Pregnancy-specific beta-1-glycoprotein 6 (PSG6), Homo sapiens [Q00889]

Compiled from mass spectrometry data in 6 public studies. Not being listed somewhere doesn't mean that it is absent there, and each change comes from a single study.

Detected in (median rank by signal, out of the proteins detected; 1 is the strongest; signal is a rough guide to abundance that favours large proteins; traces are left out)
- placenta  #290 of 2500 (1 study)
- amniotic fluid  #1200 of 1800 (1 study)
- placental villi (Homo sapiens with Zika virus)  #2000 of 3200 (1 study)

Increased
- about 31-33 weeks vs about 20 weeks of gestation — albumin-depleted amniotic fluid from pregnant women — 1.8× (n=7)
- about 31-33 weeks vs about 26 weeks of gestation — albumin-depleted amniotic fluid from pregnant women — 1.7× (n=7)

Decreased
- delivery vs third trimester of pregnancy — serum from mothers in a mother-infant cohort — 1.9× (n=22)

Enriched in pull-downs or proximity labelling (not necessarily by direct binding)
- NS2A BioID vs negative control — BioID proximity-labelled proteins from human T-REx HEK293 cells — 6× (n=3)